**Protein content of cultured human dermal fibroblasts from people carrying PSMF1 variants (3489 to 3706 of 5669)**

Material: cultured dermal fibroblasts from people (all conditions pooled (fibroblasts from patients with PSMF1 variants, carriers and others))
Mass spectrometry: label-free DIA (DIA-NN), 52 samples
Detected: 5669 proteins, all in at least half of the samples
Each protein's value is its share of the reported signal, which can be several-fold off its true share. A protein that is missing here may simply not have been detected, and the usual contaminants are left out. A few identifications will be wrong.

DNTTIP1 Deoxynucleotidyltransferase terminal-interacting protein 1 [Q9H147]	26 ppm, detected in 50 of 52
PLAUR Urokinase plasminogen activator surface receptor [Q03405]	26 ppm
PES1 Pescadillo homolog [O00541]	26 ppm
SDHC Succinate dehydrogenase cytochrome b560 subunit, mitochondrial [Q99643]	26 ppm, detected in 51 of 52
PRRC2A Protein PRRC2A [P48634]	26 ppm
RABEP1 Rab GTPase-binding effector protein 1 [Q15276]	26 ppm
HEATR1 HEAT repeat-containing protein 1 [Q9H583]	26 ppm
CASP1 Caspase-1 [P29466]	25 ppm, detected in 50 of 52
ALG9 Alpha-1,2-mannosyltransferase ALG9 [Q9H6U8]	25 ppm, detected in 51 of 52
MIF4GD MIF4G domain-containing protein [A9UHW6]	25 ppm, detected in 51 of 52
APBB1IP Amyloid beta A4 precursor protein-binding family B member 1-interacting protein [Q7Z5R6]	25 ppm, detected in 50 of 52
DDX24 ATP-dependent RNA helicase DDX24 [Q9GZR7]	25 ppm
POLR2A DNA-directed RNA polymerase II subunit RPB1 [P24928]	25 ppm
JAM3 Junctional adhesion molecule C [Q9BX67]	25 ppm
RUFY2 RUN and FYVE domain-containing protein 2 [Q8WXA3]	25 ppm
IRAK4 Interleukin-1 receptor-associated kinase 4 [Q9NWZ3]	25 ppm
PPWD1 Peptidylprolyl isomerase domain and WD repeat-containing protein 1 [Q96BP3]	25 ppm, detected in 51 of 52
CHP1 Calcineurin B homologous protein 1 [Q99653]	25 ppm
MRPL19 Large ribosomal subunit protein bL19m [P49406]	25 ppm
MPV17 Mitochondrial inner membrane protein Mpv17 [P39210]	25 ppm, detected in 51 of 52
SBF1 Myotubularin-related protein 5 [O95248]	25 ppm
AMY1B/AMY1C/AMY1A Alpha-amylase 1B [P0DTE7]	25 ppm, detected in 50 of 52
GET1 Guided entry of tail-anchored proteins factor 1 [O00258]	25 ppm
NRCAM Neuronal cell adhesion molecule [Q92823]	25 ppm, detected in 49 of 52
SLC2A10 Solute carrier family 2, facilitated glucose transporter member 10 [O95528]	25 ppm
FLRT2 Leucine-rich repeat transmembrane protein FLRT2 [O43155]	25 ppm
CTBP2 C-terminal-binding protein 2 [P56545]	25 ppm
CDC16 Cell division cycle protein 16 homolog [Q13042]	25 ppm
SCARF2 Scavenger receptor class F member 2 [Q96GP6]	25 ppm
TRIM56 E3 ubiquitin-protein ligase TRIM56 [Q9BRZ2]	25 ppm
SASH1 SAM and SH3 domain-containing protein 1 [O94885]	25 ppm
PELP1 Proline-, glutamic acid- and leucine-rich protein 1 [Q8IZL8]	25 ppm
LPIN2 Phosphatidate phosphatase LPIN2 [Q92539]	25 ppm, detected in 51 of 52
FBXO7 F-box only protein 7 [Q9Y3I1]	25 ppm
PTDSS2 Phosphatidylserine synthase 2 [Q9BVG9]	25 ppm
SARM1 NAD(+) hydrolase SARM1 [Q6SZW1]	25 ppm
DPY19L1 Protein C-mannosyl-transferase DPY19L1 [Q2PZI1]	25 ppm
GSTA4 Glutathione S-transferase A4 [O15217]	25 ppm, detected in 47 of 52
BUD31 Protein BUD31 homolog [P41223]	25 ppm
SEC14L2 SEC14-like protein 2 [O76054]	25 ppm
MMGT1 ER membrane protein complex subunit 5 [Q8N4V1]	25 ppm
RILPL1 RILP-like protein 1 [Q5EBL4]	25 ppm
PHAF1 Phagosome assembly factor 1 [Q9BSU1]	25 ppm
RBMS2 RNA-binding motif, single-stranded-interacting protein 2 [Q15434]	25 ppm
ATG16L1 Autophagy-related protein 16-1 [Q676U5]	25 ppm
SLC35F6 Solute carrier family 35 member F6 [Q8N357]	25 ppm
IGFBP2 Insulin-like growth factor-binding protein 2 [P18065]	25 ppm, detected in 50 of 52
ELP1 Elongator complex protein 1 [O95163]	25 ppm
ITPRIP Inositol 1,4,5-trisphosphate receptor-interacting protein [Q8IWB1]	25 ppm
SMARCC2 SWI/SNF complex subunit SMARCC2 [Q8TAQ2]	25 ppm
TEX264 Testis-expressed protein 264 [Q9Y6I9]	25 ppm
ATP11B Phospholipid-transporting ATPase IF [Q9Y2G3]	25 ppm
SMG8 Nonsense-mediated mRNA decay factor SMG8 [Q8ND04]	25 ppm
NCKIPSD NCK-interacting protein with SH3 domain [Q9NZQ3]	25 ppm
CDC23 Cell division cycle protein 23 homolog [Q9UJX2]	25 ppm
ALG1 Chitobiosyldiphosphodolichol beta-mannosyltransferase [Q9BT22]	25 ppm
SIGLEC8 Sialic acid-binding Ig-like lectin 8 [Q9NYZ4]	25 ppm, detected in 31 of 52
STRN4 Striatin-4 [Q9NRL3]	25 ppm
FRMD8 FERM domain-containing protein 8 [Q9BZ67]	25 ppm
PRUNE2 Protein prune homolog 2 [Q8WUY3]	25 ppm, detected in 48 of 52
SF3B4 Splicing factor 3B subunit 4 [Q15427]	25 ppm
PTPN14 Tyrosine-protein phosphatase non-receptor type 14 [Q15678]	25 ppm
RTL8C Retrotransposon Gag-like protein 8C [A6ZKI3]	25 ppm
NPR2 Atrial natriuretic peptide receptor 2 [P20594]	25 ppm
VPS8 Vacuolar protein sorting-associated protein 8 homolog [Q8N3P4]	25 ppm
CUL7 Cullin-7 [Q14999]	25 ppm
MACROD1 ADP-ribose glycohydrolase MACROD1 [Q9BQ69]	25 ppm
FAM120C Constitutive coactivator of PPAR-gamma-like protein 2 [Q9NX05]	25 ppm
TCP11L1 T-complex protein 11-like protein 1 [Q9NUJ3]	25 ppm
GIT1 ARF GTPase-activating protein GIT1 [Q9Y2X7]	25 ppm
HMGN2 Non-histone chromosomal protein HMG-17 [P05204]	25 ppm
ACBD5 Acyl-CoA-binding domain-containing protein 5 [Q5T8D3]	25 ppm
CDK4 Cyclin-dependent kinase 4 [P11802]	25 ppm
LUC7L/LUC7L2 Putative RNA-binding protein Luc7-like 1 [Q9NQ29]	24 ppm
NUBP1 Cytosolic Fe-S cluster assembly factor NUBP1 [P53384]	24 ppm
FIBP Acidic fibroblast growth factor intracellular-binding protein [O43427]	24 ppm, detected in 51 of 52
CHTOP Chromatin target of PRMT1 protein [Q9Y3Y2]	24 ppm
MRPL24 Large ribosomal subunit protein uL24m [Q96A35]	24 ppm
FHOD1 FH1/FH2 domain-containing protein 1 [Q9Y613]	24 ppm
WIPI1 WD repeat domain phosphoinositide-interacting protein 1 [Q5MNZ9]	24 ppm
TRPM4 Transient receptor potential cation channel subfamily M member 4 [Q8TD43]	24 ppm
TIA1 Cytotoxic granule associated RNA binding protein TIA1 [P31483]	24 ppm
ITCH E3 ubiquitin-protein ligase Itchy homolog [Q96J02]	24 ppm
ARVCF Splicing regulator ARVCF [O00192]	24 ppm, detected in 36 of 52
ABHD16A Phosphatidylserine lipase ABHD16A [O95870]	24 ppm
NTMT1 N-terminal Xaa-Pro-Lys N-methyltransferase 1 [Q9BV86]	24 ppm
TUBGCP3 Gamma-tubulin complex component 3 [Q96CW5]	24 ppm
ATM Serine-protein kinase ATM [Q13315]	24 ppm, detected in 44 of 52
KIDINS220 Kinase D-interacting substrate of 220 kDa [Q9ULH0]	24 ppm
SPRYD4 SPRY domain-containing protein 4 [Q8WW59]	24 ppm
PRKD3/PRKD1/PRKD2 Serine/threonine-protein kinase D3 [O94806]	24 ppm
WWC3 Protein WWC3 [Q9ULE0]	24 ppm, detected in 49 of 52
EMC8 ER membrane protein complex subunit 8 [O43402]	24 ppm
CCNY Cyclin-Y [Q8ND76]	24 ppm
FAM120B Constitutive coactivator of peroxisome proliferator-activated receptor gamma [Q96EK7]	24 ppm
CLPX ATP-dependent clpX-like chaperone, mitochondrial [O76031]	24 ppm
KATNA1/KATNAL1 Katanin p60 ATPase-containing subunit A1 [O75449]	24 ppm
WDR37 WD repeat-containing protein 37 [Q9Y2I8]	24 ppm
ITGB2 Integrin beta-2 [P05107]	24 ppm
MCRIP1 Mapk-regulated corepressor-interacting protein 1 [C9JLW8]	24 ppm
UQCC2 Ubiquinol-cytochrome c reductase complex assembly factor 2 [Q9BRT2]	24 ppm, detected in 50 of 52
MRPL58 Large ribosomal subunit protein mL62 [Q14197]	24 ppm
CHST14 Carbohydrate sulfotransferase 14 [Q8NCH0]	24 ppm, detected in 51 of 52
RPAP3 RNA polymerase II-associated protein 3 [Q9H6T3]	24 ppm
TBCK TBC domain-containing protein kinase-like protein [Q8TEA7]	24 ppm
BECN1 Beclin-1 [Q14457]	24 ppm, detected in 51 of 52
REPS1 RalBP1-associated Eps domain-containing protein 1 [Q96D71]	24 ppm
SORT1 Sortilin [Q99523]	24 ppm, detected in 49 of 52
NRP2 Neuropilin-2 [O60462]	24 ppm
WLS Protein wntless homolog [Q5T9L3]	24 ppm, detected in 43 of 52
IRF2BPL Probable E3 ubiquitin-protein ligase IRF2BPL [Q9H1B7]	24 ppm
CASP4 Caspase-4 [P49662]	24 ppm
NECAP1 Adaptin ear-binding coat-associated protein 1 [Q8NC96]	24 ppm
NDUFAF4 NADH dehydrogenase [ubiquinone] 1 alpha subcomplex assembly factor 4 [Q9P032]	24 ppm, detected in 50 of 52
GOLM2 Protein GOLM2 [Q6P4E1]	24 ppm
PTDSS1 Phosphatidylserine synthase 1 [P48651]	24 ppm
ADAMTS12 A disintegrin and metalloproteinase with thrombospondin motifs 12 [P58397]	24 ppm, detected in 49 of 52
SNX8 Sorting nexin-8 [Q9Y5X2]	24 ppm
PLXND1 Plexin-D1 [Q9Y4D7]	24 ppm
DDX47 Probable ATP-dependent RNA helicase DDX47 [Q9H0S4]	24 ppm
NOL9 Polynucleotide 5'-hydroxyl-kinase NOL9 [Q5SY16]	24 ppm
UGGT2 UDP-glucose:glycoprotein glucosyltransferase 2 [Q9NYU1]	24 ppm
RBM28 RNA-binding protein 28 [Q9NW13]	24 ppm
NUP160 Nuclear pore complex protein Nup160 [Q12769]	24 ppm
NTAN1 Protein N-terminal asparagine amidohydrolase [Q96AB6]	24 ppm
NOL7 U3 small nucleolar RNA-associated protein NOL7 [Q9UMY1]	24 ppm, detected in 49 of 52
CLCN7 H(+)/Cl(-) exchange transporter 7 [P51798]	24 ppm
APIP Methylthioribulose-1-phosphate dehydratase [Q96GX9]	24 ppm, detected in 50 of 52
KIF1C Kinesin-like protein KIF1C [O43896]	24 ppm
PPP2R5B Serine/threonine-protein phosphatase 2A 56 kDa regulatory subunit beta isoform [Q15173]	24 ppm
AVEN Cell death regulator Aven [Q9NQS1]	24 ppm
UBTD2 Ubiquitin domain-containing protein 2 [Q8WUN7]	24 ppm
SRSF11 Serine/arginine-rich splicing factor 11 [Q05519]	24 ppm
RABGEF1 Rab5 GDP/GTP exchange factor [Q9UJ41]	24 ppm
MRPL21 Large ribosomal subunit protein bL21m [Q7Z2W9]	24 ppm
TSPAN4 Tetraspanin-4 [O14817]	24 ppm, detected in 50 of 52
SOAT1 Sterol O-acyltransferase 1 [P35610]	24 ppm, detected in 51 of 52
TGFBRAP1 Transforming growth factor-beta receptor-associated protein 1 [Q8WUH2]	24 ppm
PRKCD Protein kinase C delta type [Q05655]	24 ppm
FZD7 Frizzled-7 [O75084]	24 ppm
TRAM2 Translocating chain-associated membrane protein 2 [Q15035]	24 ppm
NDUFV3 NADH dehydrogenase [ubiquinone] flavoprotein 3, mitochondrial [P56181]	24 ppm
SBF2 Myotubularin-related protein 13 [Q86WG5]	24 ppm
NOLC1 Nucleolar and coiled-body phosphoprotein 1 [Q14978]	24 ppm
MRPL47 Large ribosomal subunit protein uL29m [Q9HD33]	24 ppm
IFRD2 Interferon-related developmental regulator 2 [Q12894]	24 ppm, detected in 44 of 52
IKBKG NF-kappa-B essential modulator [Q9Y6K9]	24 ppm
STX6 Syntaxin-6 [O43752]	24 ppm
SLC4A7 Sodium bicarbonate cotransporter 3 [Q9Y6M7]	24 ppm
NUP43 Nucleoporin Nup43 [Q8NFH3]	24 ppm
NR3C1 Glucocorticoid receptor [P04150]	24 ppm
MORF4L1 Mortality factor 4-like protein 1 [Q9UBU8]	24 ppm
WDR12 Ribosome biogenesis protein WDR12 [Q9GZL7]	24 ppm
OGFR Opioid growth factor receptor [Q9NZT2]	24 ppm
FAM50A Protein FAM50A [Q14320]	23 ppm
TRIP12 E3 ubiquitin-protein ligase TRIP12 [Q14669]	23 ppm
MAP3K7 Mitogen-activated protein kinase kinase kinase 7 [O43318]	23 ppm
TFE3 Transcription factor E3 [P19532]	23 ppm
AMY2A/AMY1B/AMY1C/… Pancreatic alpha-amylase [P04746]	23 ppm, detected in 51 of 52
NRBF2 Nuclear receptor-binding factor 2 [Q96F24]	23 ppm
EML3 Echinoderm microtubule-associated protein-like 3 [Q32P44]	23 ppm
TSPAN6 Tetraspanin-6 [O43657]	23 ppm, detected in 50 of 52
HDDC2 5'-deoxynucleotidase HDDC2 [Q7Z4H3]	23 ppm
MTRES1 Mitochondrial transcription rescue factor 1 [Q9P0P8]	23 ppm
NAA25 N-alpha-acetyltransferase 25, NatB auxiliary subunit [Q14CX7]	23 ppm
PIK3R4 Phosphoinositide 3-kinase regulatory subunit 4 [Q99570]	23 ppm
PRPF38B Pre-mRNA-splicing factor 38B [Q5VTL8]	23 ppm, detected in 50 of 52
MFSD1 Lysosomal dipeptide transporter MFSD1 [Q9H3U5]	23 ppm, detected in 51 of 52
PPM1B Protein phosphatase 1B [O75688]	23 ppm
PAAF1 Proteasomal ATPase-associated factor 1 [Q9BRP4]	23 ppm
SRRM1 Serine/arginine repetitive matrix protein 1 [Q8IYB3]	23 ppm
GLTP Glycolipid transfer protein [Q9NZD2]	23 ppm
SMAP1 Stromal membrane-associated protein 1 [Q8IYB5]	23 ppm
FNDC3A Fibronectin type-III domain-containing protein 3A [Q9Y2H6]	23 ppm
MRPL23 Large ribosomal subunit protein uL23m [Q16540]	23 ppm, detected in 47 of 52
SETD3 Actin-histidine N-methyltransferase [Q86TU7]	23 ppm
SLC25A13 Electrogenic aspartate/glutamate antiporter SLC25A13, mitochondrial [Q9UJS0]	23 ppm
AZGP1 Zinc-alpha-2-glycoprotein [P25311]	23 ppm, detected in 49 of 52
PARD3B Partitioning defective 3 homolog B [Q8TEW8]	23 ppm
PACS2 Phosphofurin acidic cluster sorting protein 2 [Q86VP3]	23 ppm, detected in 51 of 52
MTMR2 Phosphatidylinositol-3,5-bisphosphate 3-phosphatase MTMR2 [Q13614]	23 ppm
TRAPPC11 Trafficking protein particle complex subunit 11 [Q7Z392]	23 ppm
ENDOG Endonuclease G, mitochondrial [Q14249]	23 ppm, detected in 49 of 52
NDUFA7 NADH dehydrogenase [ubiquinone] 1 alpha subcomplex subunit 7 [O95182]	23 ppm
SLC66A3 Solute carrier family 66 member 3 [Q8N755]	23 ppm
DAAM2 Disheveled-associated activator of morphogenesis 2 [Q86T65]	23 ppm
NATD1 Protein NATD1 [Q8N6N6]	23 ppm, detected in 51 of 52
KCTD10 BTB/POZ domain-containing adapter for CUL3-mediated RhoA degradation protein 3 [Q9H3F6]	23 ppm
NAT1 Arylamine N-acetyltransferase 1 [P18440]	23 ppm
OSBPL5 Oxysterol-binding protein-related protein 5 [Q9H0X9]	23 ppm
RWDD4 RWD domain-containing protein 4 [Q6NW29]	23 ppm
NUDCD3 NudC domain-containing protein 3 [Q8IVD9]	23 ppm
PDPK1 3-phosphoinositide-dependent protein kinase 1 [O15530]	23 ppm
TXNL4A Thioredoxin-like protein 4A [P83876]	23 ppm
TMEM147 BOS complex subunit TMEM147 [Q9BVK8]	23 ppm
GSTZ1 Maleylacetoacetate isomerase [O43708]	23 ppm
TDRD7 Tudor domain-containing protein 7 [Q8NHU6]	23 ppm, detected in 40 of 52
SLC35E1 Solute carrier family 35 member E1 [Q96K37]	23 ppm, detected in 50 of 52
DNAJB6 DnaJ homolog subfamily B member 6 [O75190]	23 ppm
ORMDL1 ORM1-like protein 1 [Q9P0S3]	23 ppm
FAM91A1 Protein FAM91A1 [Q658Y4]	23 ppm
CAMKK2 Calcium/calmodulin-dependent protein kinase kinase 2 [Q96RR4]	23 ppm
RAB11FIP2 Rab11 family-interacting protein 2 [Q7L804]	23 ppm
TAP1 Antigen peptide transporter 1 [Q03518]	23 ppm
FADS2 Acyl-CoA 6-desaturase [O95864]	23 ppm, detected in 51 of 52
PDP1 [Pyruvate dehydrogenase [acetyl-transferring]]-phosphatase 1, mitochondrial [Q9P0J1]	23 ppm
DDI2 Protein DDI1 homolog 2 [Q5TDH0]	23 ppm
SMAD5 Mothers against decapentaplegic homolog 5 [Q99717]	23 ppm
DLGAP4 Disks large-associated protein 4 [Q9Y2H0]	23 ppm
ARFGEF3 Brefeldin A-inhibited guanine nucleotide-exchange protein 3 [Q5TH69]	23 ppm, detected in 39 of 52
BLOC1S3 Biogenesis of lysosome-related organelles complex 1 subunit 3 [Q6QNY0]	23 ppm
COMMD9 COMM domain-containing protein 9 [Q9P000]	23 ppm
SYNJ1 Synaptojanin-1 [O43426]	23 ppm, detected in 47 of 52
PTPRM Receptor-type tyrosine-protein phosphatase mu [P28827]	23 ppm
PUM3 Pumilio homolog 3 [Q15397]	23 ppm
CNOT9 CCR4-NOT transcription complex subunit 9 [Q92600]	23 ppm
HSPB8 Heat shock protein beta-8 [Q9UJY1]	23 ppm, detected in 51 of 52
MAIP1 m-AAA protease-interacting protein 1, mitochondrial [Q8WWC4]	23 ppm